Mouse kidney proteome after 24 weeks of high-fat versus standard diet in wild-type animals

Wild-type mice were fed either a high-fat diet or a standard diet for 24 weeks, a regimen used to model obesity-induced chronic kidney disease. Whole kidney tissue was then analysed by label-free mass spectrometry. In this model, obesity is linked to lipid accumulation, inflammation and fibrosis in the renal proximal tubule, which depends heavily on fatty acid oxidation for energy.

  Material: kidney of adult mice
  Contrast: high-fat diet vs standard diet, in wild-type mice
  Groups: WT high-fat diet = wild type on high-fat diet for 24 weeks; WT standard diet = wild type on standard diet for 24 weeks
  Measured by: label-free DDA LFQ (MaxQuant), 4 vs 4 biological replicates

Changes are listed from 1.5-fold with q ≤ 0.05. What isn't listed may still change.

Of 2579 proteins compared, 16 were higher and 14 lower in “WT high-fat diet” than in “WT standard diet”.

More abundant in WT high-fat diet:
  Myl12b – Myosin regulatory light chain 12B | 4.6×, 2/2 agree
  Apoa4 – Apolipoprotein A-IV | 3.7×, 4/4 agree
  Cyp2d26 – Cytochrome P450 2D26 | 3.5×, 4/4 agree
  Apoe – Apolipoprotein E | 2.7×, 4/4 agree
  Rdh16f2 – Cis-retinol/3alpha hydroxysterol short-chain dehydrogenase-like protein | 2.5×, 4/4 agree
  Pck1 – Phosphoenolpyruvate carboxykinase, cytosolic [GTP] | 2.3×, 4/4 agree
  Abcc4 – ATP-binding cassette sub-family C member 4 | 2.2×, 4/4 agree
  G6pc1 – Glucose-6-phosphatase catalytic subunit 1 | 2.2×, 4/4 agree
  Fabp5 – Fatty acid-binding protein 5 | 2.1×, 4/4 agree
  Hpx – Hemopexin | 2×, 4/4 agree
  Gldc – Glycine dehydrogenase (decarboxylating), mitochondrial | 1.9×, 4/4 agree
  Prdx2 – Peroxiredoxin-2 | 1.8×, 4/4 agree
  Rbp4 – Retinol-binding protein 4 | 1.8×, 4/4 agree
  Cd81 – CD81 antigen | 1.8×, 4/4 agree
  Slc5a10 – Sodium/mannose cotransporter SLC5A10 | 1.6×, 4/4 agree
  Slc4a4 – Anion exchange protein | 1.5×, 4/4 agree

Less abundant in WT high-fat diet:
  Acsm3 – Acyl-coenzyme A synthetase ACSM3, mitochondrial | 4×, 4/4 agree
  Akr1c14 – 3-alpha-hydroxysteroid dehydrogenase type 1 | 2.2×, 4/4 agree
  Rps26 – Small ribosomal subunit protein eS26 | 2.2×, 4/4 agree
  Crot – Peroxisomal carnitine O-octanoyltransferase | 2×, 4/4 agree
  Ybx1/Ybx3 – Y-box-binding protein 1 | 2×, 4/4 agree
  Acox2 – Peroxisomal acyl-coenzyme A oxidase 2 | 2×, 4/4 agree
  Aadat – Kynurenine/alpha-aminoadipate aminotransferase, mitochondrial | 1.9×, 4/4 agree
  Ldhd – Probable D-lactate dehydrogenase, mitochondrial | 1.8×, 4/4 agree
  Rpl23a – Large ribosomal subunit protein uL23 | 1.8×, 4/4 agree
  Ehhadh – Peroxisomal bifunctional enzyme | 1.8×, 4/4 agree
  Hsd17b11 – Estradiol 17-beta-dehydrogenase 11 | 1.7×, 4/4 agree
  Glul – Glutamine synthetase | 1.7×, 4/4 agree
  Mep1a – Meprin A subunit alpha | 1.6×, 4/4 agree
  Mep1b – Meprin A subunit beta | 1.5×, 4/4 agree

High-fat feeding raised apolipoproteins A-IV and E, Fabp5 and the gluconeogenic enzymes Pck1 and G6pc1. It lowered Acsm3 and the peroxisomal fatty acid oxidation enzymes Acox2, Ehhadh and Crot. Some of the increased proteins, such as hemopexin and retinol-binding protein 4, are plasma proteins, so part of their change may reflect circulating levels or blood in the tissue.